# Bos taurus A0A3Q1NFY4 Ig-like domain-containing protein

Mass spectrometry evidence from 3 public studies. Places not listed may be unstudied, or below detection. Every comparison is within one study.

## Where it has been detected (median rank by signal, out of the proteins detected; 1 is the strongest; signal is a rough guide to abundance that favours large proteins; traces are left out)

- longissimus thoracis muscle | no. 120 of 600 (1 study)
- skeletal muscle | no. 120 of 220 (1 study)

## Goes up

- conventional differentiation medium vs undifferentiated myoblasts in myoblast medium [primary bovine myoblast lines derived from skeletal muscle and expanded in culture]: 2.8× (n=2)